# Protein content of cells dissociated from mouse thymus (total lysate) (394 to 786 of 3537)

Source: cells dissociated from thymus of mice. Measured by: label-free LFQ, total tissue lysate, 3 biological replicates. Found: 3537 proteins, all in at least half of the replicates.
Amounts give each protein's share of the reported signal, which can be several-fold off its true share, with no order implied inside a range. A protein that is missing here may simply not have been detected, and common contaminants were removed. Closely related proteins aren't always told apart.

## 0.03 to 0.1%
gene_name,accession,name
Acadl,P51174,"Long-chain specific acyl-CoA dehydrogenase, mitochondrial"
Acads,Q07417,"Short-chain specific acyl-CoA dehydrogenase, mitochondrial"
Actbl2,Q8BFZ3,Beta-actin-like protein 2
Adk,P55264,Adenosine kinase
Adss2,P46664,Adenylosuccinate synthetase isozyme 2
Aifm1,Q9Z0X1,"Apoptosis-inducing factor 1, mitochondrial"
Aimp1,P31230,Aminoacyl tRNA synthase complex-interacting multifunctional protein 1
Ak2,Q9WTP6,"Adenylate kinase 2, mitochondrial"
Akr1a1,Q9JII6,Aldo-keto reductase family 1 member A1
Alyref,O08583,THO complex subunit 4
Ankrd44,B2RXR6,Serine/threonine-protein phosphatase 6 regulatory ankyrin repeat subunit B
Ap1b1,O35643,AP-1 complex subunit beta-1
Arcn1,Q5XJY5,Coatomer subunit delta
Arhgap1,Q5FWK3,Rho GTPase-activating protein 1
Arpc3,Q9JM76,Actin-related protein 2/3 complex subunit 3
Arpc4,P59999,Actin-related protein 2/3 complex subunit 4
Ass1,P16460,Argininosuccinate synthase
Atp1b3,P97370,Sodium/potassium-transporting ATPase subunit beta-3
Atp2a2,O55143,Sarcoplasmic/endoplasmic reticulum calcium ATPase 2
Atp2a3,Q64518,Sarcoplasmic/endoplasmic reticulum calcium ATPase 3
Atp6v1a,P50516,V-type proton ATPase catalytic subunit A
Bcat2,O35855,"Branched-chain-amino-acid aminotransferase, mitochondrial"
Bdh1,Q80XN0,"D-beta-hydroxybutyrate dehydrogenase, mitochondrial"
Bin2,D3Z6Q9,Bridging integrator 2
Bzw1,Q9CQC6,eIF5-mimic protein 2
C1qbp,O35658,"Complement component 1 Q subcomponent-binding protein, mitochondrial"
Calu,O35887,Calumenin
Cd5,P13379,T-cell surface glycoprotein CD5
Cdc37,Q61081,Hsp90 co-chaperone Cdc37
Cdc42,P60766,Cell division control protein 42 homolog
Cdk1,P11440,Cyclin-dependent kinase 1
Cdkn1b,P46414,Cyclin-dependent kinase inhibitor 1B
Cdv3,Q4VAA2,Protein CDV3
Celf2,Q9Z0H4,CUGBP Elav-like family member 2
Chdh,Q8BJ64,"Choline dehydrogenase, mitochondrial"
Chordc1,Q9D1P4,Cysteine and histidine-rich domain-containing protein 1
Cndp2,Q9D1A2,Cytosolic non-specific dipeptidase
Cnn3,Q9DAW9,Calponin-3
Cnp,P16330,"2',3'-cyclic-nucleotide 3'-phosphodiesterase"
Copb2,O55029,Coatomer subunit beta'
Copg1,Q9QZE5,Coatomer subunit gamma-1
Coro7,Q9D2V7,Coronin-7
Cox5b,P19536,"Cytochrome c oxidase subunit 5B, mitochondrial"
Cox6a1,P43024,"Cytochrome c oxidase subunit 6A1, mitochondrial"
Cpne1,Q8C166,Copine-1
Csk,P41241,Tyrosine-protein kinase CSK
Ctps1,P70698,CTP synthase 1
Ctsd,P18242,Cathepsin D
Cyc1,Q9D0M3,"Cytochrome c1, heme protein, mitochondrial"
Dazap1,Q9JII5,DAZ-associated protein 1
Dbnl,Q62418,Drebrin-like protein
Dck,P43346,Deoxycytidine kinase
Dcps,Q9DAR7,m7GpppX diphosphatase
Ddb1,Q3U1J4,DNA damage-binding protein 1
Ddost,O54734,Dolichyl-diphosphooligosaccharide--protein glycosyltransferase 48 kDa subunit
Ddt,O35215,D-dopachrome decarboxylase
Ddx1,Q91VR5,ATP-dependent RNA helicase DDX1
Ddx6,P54823,Probable ATP-dependent RNA helicase DDX6
Def6,Q8C2K1,Differentially expressed in FDCP 6
Dhfr,P00375,Dihydrofolate reductase
Dhx9,O70133,ATP-dependent RNA helicase A
Dld,O08749,"Dihydrolipoyl dehydrogenase, mitochondrial"
Dnajc9,Q91WN1,DnaJ homolog subfamily C member 9
Dnm2,P39054,Dynamin-2
Dock2,Q8C3J5,Dedicator of cytokinesis protein 2
Dock8,Q8C147,Dedicator of cytokinesis protein 8
Dpp3,Q99KK7,Dipeptidyl peptidase 3
Eif2s1,Q6ZWX6,Eukaryotic translation initiation factor 2 subunit 1
Eif2s3x,Q9Z0N1,"Eukaryotic translation initiation factor 2 subunit 3, X-linked"
Eif3c,Q8R1B4,Eukaryotic translation initiation factor 3 subunit C
Eif3e,P60229,Eukaryotic translation initiation factor 3 subunit E
Eif3f,Q9DCH4,Eukaryotic translation initiation factor 3 subunit F
Eif3h,Q91WK2,Eukaryotic translation initiation factor 3 subunit H
Eif3i,Q9QZD9,Eukaryotic translation initiation factor 3 subunit I
Eif3l,Q8QZY1,Eukaryotic translation initiation factor 3 subunit L
Eif3m,Q99JX4,Eukaryotic translation initiation factor 3 subunit M
Elavl1,P70372,ELAV-like protein 1
Elob,P62869,Elongin-B
Eloc,P83940,Elongin-C
Erap1,Q9EQH2,Endoplasmic reticulum aminopeptidase 1
Esd,Q9R0P3,S-formylglutathione hydrolase
Esyt1,Q3U7R1,Extended synaptotagmin-1
Etf1,Q8BWY3,Eukaryotic peptide chain release factor subunit 1
Etfb,Q9DCW4,Electron transfer flavoprotein subunit beta
Farsb,Q9WUA2,Phenylalanine--tRNA ligase beta subunit
Fth1,P09528,Ferritin heavy chain
Fus,P56959,RNA-binding protein FUS
G3bp1,P97855,Ras GTPase-activating protein-binding protein 1
Galk1,Q9R0N0,Galactokinase
Gart,Q64737,Trifunctional purine biosynthetic protein adenosine-3
Glo1,Q9CPU0,Lactoylglutathione lyase
Glod4,Q9CPV4,Glyoxalase domain-containing protein 4
Glrx3,Q9CQM9,Glutaredoxin-3
Glud1,P26443,"Glutamate dehydrogenase 1, mitochondrial"
Gnb2,P62880,Guanine nucleotide-binding protein G(I)/G(S)/G(T) subunit beta-2
Gpx1,P11352,Glutathione peroxidase 1
Grap2,O89100,GRB2-related adaptor protein 2
Grb2,Q60631,Growth factor receptor-bound protein 2
Gspt1,Q8R050,Eukaryotic peptide chain release factor GTP-binding subunit ERF3A
Gsr,P47791,"Glutathione reductase, mitochondrial"
H2-D1/H2-L,P01899,"H-2 class I histocompatibility antigen, D-B alpha chain"
H4c1,P62806,Histone H4
Hars1,Q61035,"Histidine--tRNA ligase, cytoplasmic"
Hmgn5,Q9JL35,High mobility group nucleosome-binding domain-containing protein 5
Hmox2,O70252,Heme oxygenase 2
Hnrnpll,Q921F4,Heterogeneous nuclear ribonucleoprotein L-like
Hnrnpul1,Q8VDM6,Heterogeneous nuclear ribonucleoprotein U-like protein 1
Hpcal1,P62748,Hippocalcin-like protein 1
Hyou1,Q9JKR6,Hypoxia up-regulated protein 1
Iars1,Q8BU30,"Isoleucine--tRNA ligase, cytoplasmic"
Idh3a,Q9D6R2,"Isocitrate dehydrogenase [NAD] subunit alpha, mitochondrial"
Ilf3,Q9Z1X4,Interleukin enhancer-binding factor 3
Immt,Q8CAQ8,MICOS complex subunit Mic60
Impa1,O55023,Inositol monophosphatase 1
Jpt1,P97825,Jupiter microtubule associated homolog 1
Kif5b,Q61768,Kinesin-1 heavy chain
Lap3,Q9CPY7,Cytosol aminopeptidase
Lars1,Q8BMJ2,"Leucine--tRNA ligase, cytoplasmic"
Lck,P06240,Proto-oncogene tyrosine-protein kinase LCK
Mapk1,P63085,Mitogen-activated protein kinase 1
Mapre1,Q61166,Microtubule-associated protein RP/EB family member 1
Marcks,P26645,Myristoylated alanine-rich C-kinase substrate
Mars1,Q68FL6,"Methionine--tRNA ligase, cytoplasmic"
Mat2a,Q3THS6,S-adenosylmethionine synthase isoform type-2
Matr3,Q8K310,Matrin-3
Me2,Q99KE1,"NAD-dependent malic enzyme, mitochondrial"
Mri1,Q9CQT1,Methylthioribose-1-phosphate isomerase
Mtap,Q9CQ65,S-methyl-5'-thioadenosine phosphorylase
Mtco1,P00397,Cytochrome c oxidase subunit 1
Mthfd1l,Q3V3R1,"Monofunctional C1-tetrahydrofolate synthase, mitochondrial"
Mtpn,P62774,Myotrophin
Myg1,Q9JK81,MYG1 exonuclease
Naa15,Q80UM3,"N-alpha-acetyltransferase 15, NatA auxiliary subunit"
Nans,Q99J77,N-acetylneuraminate-9-phosphate synthase
Napa,Q9DB05,Alpha-soluble NSF attachment protein
Nars1,Q8BP47,"Asparagine--tRNA ligase, cytoplasmic"
Naxd,Q9CZ42,ATP-dependent (S)-NAD(P)H-hydrate dehydratase
Ncapd2,Q8K2Z4,Condensin complex subunit 1
Ndufab1,Q9CR21,"Acyl carrier protein, mitochondrial"
Ndufs3,Q9DCT2,"NADH dehydrogenase [ubiquinone] iron-sulfur protein 3, mitochondrial"
Nherf1,P70441,Na(+)/H(+) exchange regulatory cofactor NHE-RF1
Nsf,P46460,Vesicle-fusing ATPase
Nsun2,Q1HFZ0,RNA cytosine C(5)-methyltransferase NSUN2
Nudt5,Q9JKX6,ADP-sugar pyrophosphatase
Ola1,Q9CZ30,Obg-like ATPase 1
Paics,Q9DCL9,Bifunctional phosphoribosylaminoimidazole carboxylase/phosphoribosylaminoimidazole succinocarboxamide synthetase
Pdcd4,Q61823,Programmed cell death protein 4
Pgls,Q9CQ60,6-phosphogluconolactonase
Pitpna,P53810,Phosphatidylinositol transfer protein alpha isoform
Plaa,P27612,Phospholipase A-2-activating protein
Pold1,P52431,DNA polymerase delta catalytic subunit
Ppp1r7,Q3UM45,Protein phosphatase 1 regulatory subunit 7
Ppp2r2a,Q6P1F6,Serine/threonine-protein phosphatase 2A 55 kDa regulatory subunit B alpha isoform
Prdx3,P20108,"Thioredoxin-dependent peroxide reductase, mitochondrial"
Prdx4,O08807,Peroxiredoxin-4
Prdx5,P99029,"Peroxiredoxin-5, mitochondrial"
Prkcsh,O08795,Glucosidase 2 subunit beta
Prkd2,Q8BZ03,Serine/threonine-protein kinase D2
Prps2,Q9CS42,Ribose-phosphate pyrophosphokinase 2
Psat1,Q99K85,Phosphoserine aminotransferase
Psma2,P49722,Proteasome subunit alpha type-2
Psmb2,Q9R1P3,Proteasome subunit beta type-2
Psmb4,P99026,Proteasome subunit beta type-4
Psmc1,P62192,26S proteasome regulatory subunit 4
Psmc3,O88685,26S proteasome regulatory subunit 6A
Psmc4,P54775,26S proteasome regulatory subunit 6B
Psmd1,Q3TXS7,26S proteasome non-ATPase regulatory subunit 1
Psmd12,Q9D8W5,26S proteasome non-ATPase regulatory subunit 12
Psmd6,Q99JI4,26S proteasome non-ATPase regulatory subunit 6
Ptpa,P58389,Serine/threonine-protein phosphatase 2A activator
Ptpn6,P29351,Tyrosine-protein phosphatase non-receptor type 6
Pycard,Q9EPB4,Apoptosis-associated speck-like protein containing a CARD
Pygb,Q8CI94,"Glycogen phosphorylase, brain form"
Rac2,Q05144,Ras-related C3 botulinum toxin substrate 2
Ranbp3,Q9CT10,Ran-binding protein 3
Rars1,Q9D0I9,"Arginine--tRNA ligase, cytoplasmic"
Rbm3,O89086,RNA-binding protein 3
Rdx,P26043,Radixin
Rnpep,Q8VCT3,Aminopeptidase B
Rpl10/Rpl10l,Q6ZWV3,Large ribosomal subunit protein uL16
Rpl21,O09167,Large ribosomal subunit protein eL21
Rpl24,Q8BP67,Large ribosomal subunit protein eL24
Rpl26,P61255,Large ribosomal subunit protein uL24
Rpl28,P41105,Large ribosomal subunit protein eL28
Rpl31,P62900,Large ribosomal subunit protein eL31
Rpl34,Q9D1R9,Large ribosomal subunit protein eL34
Rpl35,Q6ZWV7,Large ribosomal subunit protein uL29
Rpl36,P47964,Large ribosomal subunit protein eL36
Rpl37a,P61514,Large ribosomal subunit protein eL43
Rpl38,Q9JJI8,Large ribosomal subunit protein eL38
Rplp1,P47955,Large ribosomal subunit protein P1
Rpn2,Q9DBG6,Dolichyl-diphosphooligosaccharide--protein glycosyltransferase subunit 2
Rps17,P63276,Small ribosomal subunit protein eS17
Rps20,P60867,Small ribosomal subunit protein uS10
Rps23,P62267,Small ribosomal subunit protein uS12
Rps24,P62849,Small ribosomal subunit protein eS24
Rps26,P62855,Small ribosomal subunit protein eS26
Rps28,P62858,Small ribosomal subunit protein eS28
Rps6ka3,P18654,Ribosomal protein S6 kinase alpha-3
Rps7,P62082,Small ribosomal subunit protein eS7
Rtcb,Q99LF4,RNA-splicing ligase RtcB homolog
Ruvbl1,P60122,RuvB-like 1
Ruvbl2,Q9WTM5,RuvB-like 2
Sars1,P26638,"Serine--tRNA ligase, cytoplasmic"
Sart3,Q9JLI8,"Spliceosome associated factor 3, U4/U6 recycling protein"
Sash3,Q8K352,SAM and SH3 domain-containing protein 3
Sdhb,Q9CQA3,"Succinate dehydrogenase [ubiquinone] iron-sulfur subunit, mitochondrial"
Sec23ip,Q6NZC7,SEC23-interacting protein
Sephs1,Q8BH69,"Selenide, water dikinase 1"
Septin11,Q8C1B7,Septin-11
Septin6,Q9R1T4,Septin-6
Septin7,O55131,Septin-7
Sf1,Q64213,Splicing factor 1
Sh2d1a,O88890,SH2 domain-containing protein 1A
Sh3bgrl,Q9JJU8,Adapter Sh3bgrl
Sh3kbp1,Q8R550,SH3 domain-containing kinase-binding protein 1
Shmt1,P50431,"Serine hydroxymethyltransferase, cytosolic"
Slc25a12,Q8BH59,"Electrogenic aspartate/glutamate antiporter SLC25A12, mitochondrial"
Slc25a4,P48962,ADP/ATP translocase 1
Smc2,Q8CG48,Structural maintenance of chromosomes protein 2
Snrpd3,P62320,Small nuclear ribonucleoprotein Sm D3
Sptan1,P16546,"Spectrin alpha chain, non-erythrocytic 1"
Sri,Q6P069,Sorcin
Srm,Q64674,Spermidine synthase
Stat1,P42225,Signal transducer and activator of transcription 1
Sub1,P11031,Activated RNA polymerase II transcriptional coactivator p15
Suclg1,Q9WUM5,"Succinate--CoA ligase [ADP/GDP-forming] subunit alpha, mitochondrial"
Sugt1,Q9CX34,Protein SGT1 homolog
Sumo2,P61957,Small ubiquitin-related modifier 2
Supt5h,O55201,Transcription elongation factor SPT5
Tars1,Q9D0R2,"Threonine--tRNA ligase 1, cytoplasmic"
Tnpo1,Q8BFY9,Transportin-1
Tpm1,P58771,Tropomyosin alpha-1 chain
Twf2,Q9Z0P5,Twinfilin-2
Txnl1,Q8CDN6,Thioredoxin-like protein 1
Ube2i,P63280,SUMO-conjugating enzyme UBC9
Ube2v1,Q9CZY3,Ubiquitin-conjugating enzyme E2 variant 1
Ubqln1,Q8R317,Ubiquilin-1
Uchl3,Q9JKB1,Ubiquitin carboxyl-terminal hydrolase isozyme L3
Umps,P13439,Uridine 5'-monophosphate synthase
Upf1,Q9EPU0,Regulator of nonsense transcripts 1
Uqcrb,Q9D855,Cytochrome b-c1 complex subunit 7
Usp14,Q9JMA1,Ubiquitin carboxyl-terminal hydrolase 14
Usp5,P56399,Ubiquitin carboxyl-terminal hydrolase 5
Vav1,P27870,Proto-oncogene vav
Vps35,Q9EQH3,Vacuolar protein sorting-associated protein 35
Xpo1,Q6P5F9,Exportin-1
Ybx1,P62960,Y-box-binding protein 1
Zap70,P43404,Tyrosine-protein kinase ZAP-70

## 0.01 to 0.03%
gene,accession,description
Aars1,Q8BGQ7,"Alanine--tRNA ligase, cytoplasmic"
Abce1,P61222,ATP-binding cassette sub-family E member 1
Abcf2,Q99LE6,ATP-binding cassette sub-family F member 2
Acadvl,P50544,"Very long-chain specific acyl-CoA dehydrogenase, mitochondrial"
Aco1,P28271,Cytoplasmic aconitate hydratase
Actr1a,P61164,Alpha-centractin
Acyp1,P56376,Acylphosphatase-1
Adprh,P54923,ADP-ribosylhydrolase ARH1
Ago2,Q8CJG0,Protein argonaute-2
Aldh18a1,Q9Z110,Delta-1-pyrroline-5-carboxylate synthase
Aldh7a1,Q9DBF1,Alpha-aminoadipic semialdehyde dehydrogenase
Anxa7,Q07076,Annexin A7
Arhgef6,Q8K4I3,Rho guanine nucleotide exchange factor 6
Arpc5,Q9CPW4,Actin-related protein 2/3 complex subunit 5
Atox1,O08997,Copper transport protein ATOX1
Atp5pb,Q9CQQ7,"ATP synthase peripheral stalk subunit b, mitochondrial"
Atp5pf,P97450,"ATP synthase peripheral stalk subunit F6, mitochondrial"
Atp6v1b2,P62814,"V-type proton ATPase subunit B, brain isoform"
Blvra,Q9CY64,Biliverdin reductase A
Bsg,P18572,Basigin
Cab39,Q06138,Calcium-binding protein 39
Capn1,O35350,Calpain-1 catalytic subunit
Caprin1,Q60865,Caprin-1
Casp3,P70677,Caspase-3
Cat,P24270,Catalase
Ccar2,Q8VDP4,Cell cycle and apoptosis regulator protein 2
Clic4,Q9QYB1,Chloride intracellular channel protein 4
Cnn2,Q08093,Calponin-2
Copb1,Q9JIF7,Coatomer subunit beta
Cops4,O88544,COP9 signalosome complex subunit 4
Crkl,P47941,Crk-like protein
Crlf3,Q9Z2L7,Cytokine receptor-like factor 3
Csde1,Q91W50,Cold shock domain-containing protein E1
Csnk2a1,Q60737,Casein kinase II subunit alpha
Cyfip2,Q5SQX6,Cytoplasmic FMR1-interacting protein 2
Ddx17,Q501J6,Probable ATP-dependent RNA helicase DDX17
Ddx19a,Q61655,ATP-dependent RNA helicase DDX19A
Ddx39a,Q8VDW0,ATP-dependent RNA helicase DDX39A
Dgkz,Q80UP3,Diacylglycerol kinase zeta
Dnaja1,P63037,DnaJ homolog subfamily A member 1
Dnajc7,Q9QYI3,DnaJ homolog subfamily C member 7
Dtymk,P97930,Thymidylate kinase
Eefsec,Q9JHW4,Selenocysteine-specific elongation factor
Eif3k,Q9DBZ5,Eukaryotic translation initiation factor 3 subunit K
Eif4b,Q8BGD9,Eukaryotic translation initiation factor 4B
Eif4e,P63073,Eukaryotic translation initiation factor 4E
Endou,Q3V188,Uridylate-specific endoribonuclease
Epb41,P48193,Protein 4.1
Erp44,Q9D1Q6,Endoplasmic reticulum resident protein 44
Etfdh,Q921G7,"Electron transfer flavoprotein-ubiquinone oxidoreductase, mitochondrial"
Ewsr1,Q61545,RNA-binding protein EWS
F13a1,Q8BH61,Coagulation factor XIII A chain
Fam107b,Q3TGF2,Protein FAM107B
Farsa,Q8C0C7,Phenylalanine--tRNA ligase alpha subunit
Fh,P97807,"Fumarate hydratase, mitochondrial"
Fkbp3,Q62446,Peptidyl-prolyl cis-trans isomerase FKBP3
Fnbp1,Q80TY0,Formin-binding protein 1
G6pdx,Q00612,Glucose-6-phosphate 1-dehydrogenase X
Gabpa,Q00422,GA-binding protein alpha chain
Gars1,Q9CZD3,Glycine--tRNA ligase
Gatd3,Q9D172,"Glutamine amidotransferase-like class 1 domain-containing protein 3, mitochondrial"
Gls,D3Z7P3,"Glutaminase kidney isoform, mitochondrial"
Got1,P05201,"Aspartate aminotransferase, cytoplasmic"
Grk2,Q99MK8,Beta-adrenergic receptor kinase 1
Grpel1,Q99LP6,"GrpE protein homolog 1, mitochondrial"
Hat1,Q8BY71,Histone acetyltransferase type B catalytic subunit
Hdac1,O09106,Histone deacetylase 1
Hibadh,Q99L13,"3-hydroxyisobutyrate dehydrogenase, mitochondrial"
Hibch,Q8QZS1,"3-hydroxyisobutyryl-CoA hydrolase, mitochondrial"
Hsd17b4,P51660,Peroxisomal multifunctional enzyme type 2
Idh1,O88844,Isocitrate dehydrogenase [NADP] cytoplasmic
Ilf2,Q9CXY6,Interleukin enhancer-binding factor 2
Impdh1,P50096,Inosine-5'-monophosphate dehydrogenase 1
Ipo7,Q9EPL8,Importin-7
Lbr,Q3U9G9,Delta(14)-sterol reductase LBR
Lcp2,Q60787,Lymphocyte cytosolic protein 2
Lman2,Q9DBH5,Vesicular integral-membrane protein VIP36
Lrrc47,Q505F5,Leucine-rich repeat-containing protein 47
Lsm4,Q9QXA5,U6 snRNA-associated Sm-like protein LSm4
Lsm8,Q6ZWM4,U6 snRNA-associated Sm-like protein LSm8
Mcmbp,Q8R3C0,Mini-chromosome maintenance complex-binding protein
Metap2,O08663,Methionine aminopeptidase 2
Mpp1,P70290,55 kDa erythrocyte membrane protein
Mrpl13,Q9D1P0,Large ribosomal subunit protein uL13m
Mtco2,P00405,Cytochrome c oxidase subunit 2
Myo18a,Q9JMH9,Unconventional myosin-XVIIIa
Ndufa4,Q62425,Cytochrome c oxidase subunit NDUFA4
Ndufv1,Q91YT0,"NADH dehydrogenase [ubiquinone] flavoprotein 1, mitochondrial"
Nono,Q99K48,Non-POU domain-containing octamer-binding protein
Nrdc,Q8BHG1,Nardilysin
Nt5c,Q9JM14,"5'(3')-deoxyribonucleotidase, cytosolic type"
Nt5c3b,Q3UFY7,7-methylguanosine phosphate-specific 5'-nucleotidase
Nucb1,Q02819,Nucleobindin-1
Nutf2,P61971,Nuclear transport factor 2
Oxct1,Q9D0K2,"Succinyl-CoA:3-ketoacid coenzyme A transferase 1, mitochondrial"
Pdia6,Q922R8,Protein disulfide-isomerase A6
Pfkl,P12382,"ATP-dependent 6-phosphofructokinase, liver type"
Pfkp,Q9WUA3,"ATP-dependent 6-phosphofructokinase, platelet type"
Pitrm1,Q8K411,"Presequence protease, mitochondrial"
Ppp6c,Q9CQR6,Serine/threonine-protein phosphatase 6 catalytic subunit
Prkcb,P68404,Protein kinase C beta type
Psmb7,P70195,Proteasome subunit beta type-7
Psmd4,O35226,26S proteasome non-ATPase regulatory subunit 4
Psmd8,Q9CX56,26S proteasome non-ATPase regulatory subunit 8
Psmd9,Q9CR00,26S proteasome non-ATPase regulatory subunit 9
Psme2,P97372,Proteasome activator complex subunit 2
Ptprcap,Q64697,Protein tyrosine phosphatase receptor type C-associated protein
Rab11b/Rab11a,P46638,Ras-related protein Rab-11B
Rab7a,P51150,Ras-related protein Rab-7a
Raly,Q64012,RNA-binding protein Raly
Rasal3,Q8C2K5,RAS protein activator like-3
Rbbp4,Q60972,Histone-binding protein RBBP4
Rbm12,Q8R4X3,RNA-binding protein 12
Rbm8a,Q9CWZ3,RNA-binding protein 8A
Rcc2,Q8BK67,Protein RCC2
Rpa3,Q9CQ71,Replication protein A 14 kDa subunit
Rpl35a,O55142,Large ribosomal subunit protein eL33
Rprd1b,Q9CSU0,Regulation of nuclear pre-mRNA domain-containing protein 1B
Rps15,P62843,Small ribosomal subunit protein uS19
Rps27,Q6ZWU9,Small ribosomal subunit protein eS27
Rps29,P62274,Small ribosomal subunit protein uS14
Rrbp1,Q99PL5,Ribosome-binding protein 1
Samhd1,Q60710,Deoxynucleoside triphosphate triphosphohydrolase SAMHD1
Samm50,Q8BGH2,Sorting and assembly machinery component 50 homolog
Sec31a,Q3UPL0,Protein transport protein Sec31A
Sgta,Q8BJU0,Small glutamine-rich tetratricopeptide repeat-containing protein alpha
Skp1,Q9WTX5,S-phase kinase-associated protein 1
Smc4,Q8CG47,Structural maintenance of chromosomes protein 4
Snrpb/Snrpn,P27048,Small nuclear ribonucleoprotein-associated protein B
Sptbn1,Q62261,"Spectrin beta chain, non-erythrocytic 1"
Stt3a,P46978,Dolichyl-diphosphooligosaccharide--protein glycosyltransferase subunit STT3A
Sucla2,Q9Z2I9,"Succinate--CoA ligase [ADP-forming] subunit beta, mitochondrial"
Supt6h,Q62383,Transcription elongation factor SPT6
Tcea1,P10711,Transcription elongation factor A protein 1
Thumpd1,Q99J36,THUMP domain-containing protein 1
Tmed10,Q9D1D4,Transmembrane emp24 domain-containing protein 10
Tpm2,P58774,Tropomyosin beta chain
Tpm4,Q6IRU2,Tropomyosin alpha-4 chain
Trap1,Q9CQN1,"Heat shock protein 75 kDa, mitochondrial"
Tsn,Q62348,Translin
Tuba1c,P68373,Tubulin alpha-1C chain
U2af2,P26369,Splicing factor U2AF 65 kDa subunit
Ube2k,P61087,Ubiquitin-conjugating enzyme E2 K
Uchl5,Q9WUP7,Ubiquitin carboxyl-terminal hydrolase isozyme L5